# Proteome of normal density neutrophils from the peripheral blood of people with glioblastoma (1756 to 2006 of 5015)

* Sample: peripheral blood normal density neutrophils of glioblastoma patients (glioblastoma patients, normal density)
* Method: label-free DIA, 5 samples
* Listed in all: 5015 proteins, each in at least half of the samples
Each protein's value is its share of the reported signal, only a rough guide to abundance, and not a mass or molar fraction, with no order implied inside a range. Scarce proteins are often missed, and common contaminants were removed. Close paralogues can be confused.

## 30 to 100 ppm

| gene name | description |
| --- | --- |
| ACOT9 | Acyl-coenzyme A thioesterase 9, mitochondrial |
| ACSS2 | Acetyl-coenzyme A synthetase, cytoplasmic |
| ADA2 | Adenosine deaminase 2 |
| ADPRS | ADP-ribosylhydrolase ARH3 |
| AGTRAP | Type-1 angiotensin II receptor-associated protein |
| AHCYL2 | Adenosylhomocysteinase 3 |
| AK3 | GTP:AMP phosphotransferase AK3, mitochondrial |
| AKR1B1 | Aldo-keto reductase family 1 member B1 |
| ALDH6A1 | Methylmalonate-semialdehyde/malonate-semialdehyde dehydrogenase [acylating], mitochondrial |
| ARAP3 | Arf-GAP with Rho-GAP domain, ANK repeat and PH domain-containing protein 3 |
| ARHGAP15 | Rho GTPase-activating protein 15 |
| ARHGEF7 | Rho guanine nucleotide exchange factor 7 |
| ARL8A | ADP-ribosylation factor-like protein 8A |
| ARPC1A | Actin-related protein 2/3 complex subunit 1A |
| ASRGL1 | Isoaspartyl peptidase/L-asparaginase |
| ATAD3A | ATPase family AAA domain-containing protein 3A |
| ATP5PB | ATP synthase peripheral stalk subunit b, mitochondrial |
| BANF1 | Barrier-to-autointegration factor |
| BAZ1A | Bromodomain adjacent to zinc finger domain protein 1A |
| BAZ1B | Tyrosine-protein kinase BAZ1B |
| BRI3BP | BRI3-binding protein |
| CAPN7 | Calpain-7 |
| CD46 | Membrane cofactor protein |
| CDIPT | CDP-diacylglycerol--inositol 3-phosphatidyltransferase |
| CDK11B | Cyclin-dependent kinase 11B |
| CES1 | Liver carboxylesterase 1 |
| CISD2 | CDGSH iron-sulfur domain-containing protein 2 |
| CNOT1 | CCR4-NOT transcription complex subunit 1 |
| COPS6 | COP9 signalosome complex subunit 6 |
| CRACR2A | EF-hand calcium-binding domain-containing protein 4B |
| CYB5R4 | Cytochrome b5 reductase 4 |
| CYC1 | Cytochrome c1, heme protein, mitochondrial |
| CYCS | Cytochrome c |
| DAGLB | Diacylglycerol lipase-beta |
| DCPS | m7GpppX diphosphatase |
| DDX3X | ATP-dependent RNA helicase DDX3X |
| DIP2A | Disco-interacting protein 2 homolog A |
| DIS3 | Exosome complex exonuclease RRP44 |
| DNAJA1 | DnaJ homolog subfamily A member 1 |
| ECHS1 | Enoyl-CoA hydratase, mitochondrial |
| EIF4G1 | Eukaryotic translation initiation factor 4 gamma 1 |
| EML3 | Echinoderm microtubule-associated protein-like 3 |
| ETFDH | Electron transfer flavoprotein-ubiquinone oxidoreductase, mitochondrial |
| EXOC8 | Exocyst complex component 8 |
| FAM98B | Protein FAM98B |
| FARSA | Phenylalanine--tRNA ligase alpha subunit |
| FKBP4 | Peptidyl-prolyl cis-trans isomerase FKBP4 |
| FN3KRP | Ketosamine-3-kinase |
| FNTA | Protein farnesyltransferase/geranylgeranyltransferase type-1 subunit alpha |
| GABARAPL2 | Gamma-aminobutyric acid receptor-associated protein-like 2 |
| GCLC | Glutamate--cysteine ligase catalytic subunit |
| GIMAP4 | GTPase IMAP family member 4 |
| GLTP | Glycolipid transfer protein |
| GMFB | Glia maturation factor beta |
| GNB4 | Guanine nucleotide-binding protein subunit beta-4 |
| GOLGA7 | Golgin subfamily A member 7 |
| GTPBP1 | GTP-binding protein 1 |
| HECTD3 | E3 ubiquitin-protein ligase HECTD3 |
| HLA-B | HLA class I histocompatibility antigen, B alpha chain |
| HLA-E | HLA class I histocompatibility antigen, alpha chain E |
| HNRNPA0 | Heterogeneous nuclear ribonucleoprotein A0 |
| HNRNPLL | Heterogeneous nuclear ribonucleoprotein L-like |
| IKBKB | Inhibitor of nuclear factor kappa-B kinase subunit beta |
| IPO9 | Importin-9 |
| IRF3 | Interferon regulatory factor 3 |
| ITIH4 | Inter-alpha-trypsin inhibitor heavy chain H4 |
| KIAA0513 | Uncharacterized protein KIAA0513 |
| KRAS | GTPase KRas |
| LPGAT1 | Acyl-CoA:lysophosphatidylglycerol acyltransferase 1 |
| LRRC25 | Leucine-rich repeat-containing protein 25 |
| LSM8 | U6 snRNA-associated Sm-like protein LSm8 |
| LZIC | Protein LZIC |
| MAP3K3 | Mitogen-activated protein kinase kinase kinase 3 |
| MBNL1 | Muscleblind-like protein 1 |
| MECP2 | Methyl-CpG-binding protein 2 |
| MRE11 | Double-strand break repair protein MRE11 |
| MYH14 | Myosin-14 |
| NACA | Nascent polypeptide-associated complex subunit alpha, muscle-specific form |
| NCBP1 | Nuclear cap-binding protein subunit 1 |
| NDUFA10 | NADH dehydrogenase [ubiquinone] 1 alpha subcomplex subunit 10, mitochondrial |
| NECAP2 | Adaptin ear-binding coat-associated protein 2 |
| NEDD8 | Ubiquitin-like protein NEDD8 |
| NEK7 | Serine/threonine-protein kinase Nek7 |
| NUDC | Nuclear migration protein nudC |
| NUP107 | Nuclear pore complex protein Nup107 |
| NUP133 | Nuclear pore complex protein Nup133 |
| NUP98 | Nuclear pore complex protein Nup98-Nup96 |
| OGFR | Opioid growth factor receptor |
| ORM2 | Alpha-1-acid glycoprotein 2 |
| PABPN1 | Polyadenylate-binding protein 2 |
| PBXIP1 | Pre-B-cell leukemia transcription factor-interacting protein 1 |
| PDLIM5 | PDZ and LIM domain protein 5 |
| PECR | Peroxisomal trans-2-enoyl-CoA reductase |
| PLCL2 | Inactive phospholipase C-like protein 2 |
| PPID | Peptidyl-prolyl cis-trans isomerase D |
| PPP1R21 | Protein phosphatase 1 regulatory subunit 21 |
| PPP1R3D | Protein phosphatase 1 regulatory subunit 3D |
| PPP5C | Serine/threonine-protein phosphatase 5 |
| PRKACA | cAMP-dependent protein kinase catalytic subunit alpha |
| PRPF4 | U4/U6 small nuclear ribonucleoprotein Prp4 |
| PRPSAP2 | Phosphoribosyl pyrophosphate synthase-associated protein 2 |
| PSAT1 | Phosphoserine aminotransferase |
| PSMB7 | Proteasome subunit beta type-7 |
| PXK | PX domain-containing protein kinase-like protein |
| QDPR | Dihydropteridine reductase |
| RAB35 | Ras-related protein Rab-35 |
| RAB5A | Ras-related protein Rab-5A |
| RABIF | Guanine nucleotide exchange factor MSS4 |
| RAP1GAP2 | Rap1 GTPase-activating protein 2 |
| RAP1GDS1 | Rap1 GTPase-GDP dissociation stimulator 1 |
| RAP2B | Ras-related protein Rap-2b |
| RAPGEF6 | Rap guanine nucleotide exchange factor 6 |
| RASA2 | Ras GTPase-activating protein 2 |
| RBM12 | RNA-binding protein 12 |
| RBM8A | RNA-binding protein 8A |
| RELA | Transcription factor p65 |
| RER1 | Protein RER1 |
| RFLNB | Refilin-B |
| RIC8A | Chaperone Ric-8A |
| RIGI | Antiviral innate immune response receptor RIG-I |
| RIPK1 | Receptor-interacting serine/threonine-protein kinase 1 |
| RNASEL | 2-5A-dependent ribonuclease |
| RNF20 | E3 ubiquitin-protein ligase BRE1A |
| RPL21 | Large ribosomal subunit protein eL21 |
| RPL31 | Large ribosomal subunit protein eL31 |
| RPS20 | Small ribosomal subunit protein uS10 |
| RPS6KA5 | Ribosomal protein S6 kinase alpha-5 |
| SAP18 | Histone deacetylase complex subunit SAP18 |
| SCRN1 | Secernin-1 |
| SCRN2 | Secernin-2 |
| SEC16A | Protein transport protein Sec16A |
| SERBP1 | SERPINE1 mRNA-binding protein 1 |
| SF1 | Splicing factor 1 |
| SF3A3 | Splicing factor 3A subunit 3 |
| SFXN1 | Sideroflexin-1 |
| SIRPB1 | Signal-regulatory protein beta-1 |
| SKIC2 | Superkiller complex protein 2 |
| SMC5 | Structural maintenance of chromosomes protein 5 |
| SNRNP40 | U5 small nuclear ribonucleoprotein 40 kDa protein |
| SPCS3 | Signal peptidase complex subunit 3 |
| SPI1 | Transcription factor PU.1 |
| SRGN | Serglycin |
| SRP72 | Signal recognition particle subunit SRP72 |
| SRPK2 | SRSF protein kinase 2 |
| SRSF9 | Serine/arginine-rich splicing factor 9 |
| SSBP1 | Single-stranded DNA-binding protein, mitochondrial |
| SSH3 | Protein phosphatase Slingshot homolog 3 |
| STAT5B | Signal transducer and activator of transcription 5B |
| STRIP1 | Striatin-interacting protein 1 |
| STXBP3 | Syntaxin-binding protein 3 |
| SUMO1 | Small ubiquitin-related modifier 1 |
| SUSD3 | Sushi domain-containing protein 3 |
| TAF1 | Transcription initiation factor TFIID subunit 1 |
| TBC1D15 | TBC1 domain family member 15 |
| TBCB | Tubulin-folding cofactor B |
| TLE3 | Transducin-like enhancer protein 3 |
| TMCO1 | Calcium load-activated calcium channel |
| TMED4 | Transmembrane emp24 domain-containing protein 4 |
| TMEM109 | Voltage-gated monoatomic cation channel TMEM109 |
| TMEM205 | Transmembrane protein 205 |
| TPMT | Thiopurine S-methyltransferase |
| TRAPPC4 | Trafficking protein particle complex subunit 4 |
| TRAPPC9 | Trafficking protein particle complex subunit 9 |
| TTR | Transthyretin |
| TUBB2A/TUBB2B | Tubulin beta-2A chain |
| TUBG1 | Tubulin gamma-1 chain |
| UFM1 | Ubiquitin-fold modifier 1 |
| USP48 | Ubiquitin carboxyl-terminal hydrolase 48 |
| VAMP2 | Vesicle-associated membrane protein 2 |
| VPS28 | Vacuolar protein sorting-associated protein 28 homolog |
| VPS4A | Vacuolar protein sorting-associated protein 4A |
| WASHC2C | WASH complex subunit 2C |
| XPO6 | Exportin-6 |
| YBX1 | Y-box-binding protein 1 |
| ZC3HAV1 | Zinc finger CCCH-type antiviral protein 1 |
| ZMPSTE24 | CAAX prenyl protease 1 homolog |

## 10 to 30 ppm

| gene name | protein name |
| --- | --- |
| ABHD14B | Putative protein-lysine deacylase ABHD14B |
| ABR | Active breakpoint cluster region-related protein |
| ABRACL | Costars family protein ABRACL |
| ABRAXAS2 | BRISC complex subunit Abraxas 2 |
| ACAD9 | Complex I assembly factor ACAD9, mitochondrial |
| ADGRE3 | Adhesion G protein-coupled receptor E3 |
| AIP | AH receptor-interacting protein |
| AKAP13 | A-kinase anchor protein 13 |
| ALG9 | Alpha-1,2-mannosyltransferase ALG9 |
| ARMC8 | Armadillo repeat-containing protein 8 |
| ARRDC1 | Arrestin domain-containing protein 1 |
| CMAS | N-acylneuraminate cytidylyltransferase |
| COLGALT1 | Procollagen galactosyltransferase 1 |
| COPE | Coatomer subunit epsilon |
| CPSF1 | Cleavage and polyadenylation specificity factor subunit 1 |
| CUL4A | Cullin-4A |
| DAPK2 | Death-associated protein kinase 2 |
| DDAH1 | N(G),N(G)-dimethylarginine dimethylaminohydrolase 1 |
| DGKZ | Diacylglycerol kinase zeta |
| DLAT | Dihydrolipoyllysine-residue acetyltransferase component of pyruvate dehydrogenase complex, mitochondrial |
| DLST | Dihydrolipoyllysine-residue succinyltransferase component of 2-oxoglutarate dehydrogenase complex, mitochondrial |
| DPP9 | Dipeptidyl peptidase 9 |
| DSTN | Destrin |
| EDF1 | Endothelial differentiation-related factor 1 |
| EIF2AK4 | eIF-2-alpha kinase GCN2 |
| EIF4G3 | Eukaryotic translation initiation factor 4 gamma 3 |
| EIF5B | Eukaryotic translation initiation factor 5B |
| ENPP4 | Bis(5'-adenosyl)-triphosphatase ENPP4 |
| FAM114A2 | Protein FAM114A2 |
| GALM | Galactose mutarotase |
| GLG1 | Golgi apparatus protein 1 |
| GPAA1 | GPI-anchor transamidase component GPAA1 |
| HBA1 | Hemoglobin subunit alpha |
| IL18 | Interleukin-18 |
| INPP1 | Inositol polyphosphate 1-phosphatase |
| JAK2 | Tyrosine-protein kinase JAK2 |
| LNPEP | Leucyl-cystinyl aminopeptidase |
| LRRC47 | Leucine-rich repeat-containing protein 47 |
| MACF1 | Microtubule-actin cross-linking factor 1, isoforms 1/2/3/4/5 |
| MAP2K4 | Dual specificity mitogen-activated protein kinase kinase 4 |
| MAST3 | Microtubule-associated serine/threonine-protein kinase 3 |
| MPDU1 | Mannose-P-dolichol utilization defect 1 protein |
| MPP1 | 55 kDa erythrocyte membrane protein |
| NCK2 | Cytoplasmic protein NCK2 |
| NIPBL | Nipped-B-like protein |
| NSUN2 | RNA cytosine C(5)-methyltransferase NSUN2 |
| NUP62 | Nuclear pore glycoprotein p62 |
| NXF1 | Nuclear RNA export factor 1 |
| PBRM1 | Protein polybromo-1 |
| PDK3 | [Pyruvate dehydrogenase (acetyl-transferring)] kinase isozyme 3, mitochondrial |
| PGGT1B | Geranylgeranyl transferase type-1 subunit beta |
| PLRG1 | Pleiotropic regulator 1 |
| PPA2 | Inorganic pyrophosphatase 2, mitochondrial |
| PPP1R18 | Phostensin |
| PRP4K | Serine/threonine-protein kinase PRP4 homolog |
| PSMF1 | Proteasome inhibitor PI31 subunit |
| RASSF5 | Ras association domain-containing protein 5 |
| RBPJ | Recombining binding protein suppressor of hairless |
| RHOT2 | Mitochondrial Rho GTPase 2 |
| SBF1 | Myotubularin-related protein 5 |
| SELL | L-selectin |
| SH3GLB2 | Endophilin-B2 |
| SIN3A | Paired amphipathic helix protein Sin3a |
| SMU1 | WD40 repeat-containing protein SMU1 |
| SNX17 | Sorting nexin-17 |
| TAOK1 | Serine/threonine-protein kinase TAO1 |
| TFAM | Transcription factor A, mitochondrial |
| TIMP1 | Metalloproteinase inhibitor 1 |
| TMSB4X | Thymosin beta-4 |
| TMX3 | Protein disulfide-isomerase TMX3 |
| TSC2 | Tuberin |
| TUBA3C/TUBA3D | Tubulin alpha-3C chain |
| VCPIP1 | Deubiquitinating protein VCPIP1 |
| VPS25 | Vacuolar protein-sorting-associated protein 25 |
| VPS36 | Vacuolar protein-sorting-associated protein 36 |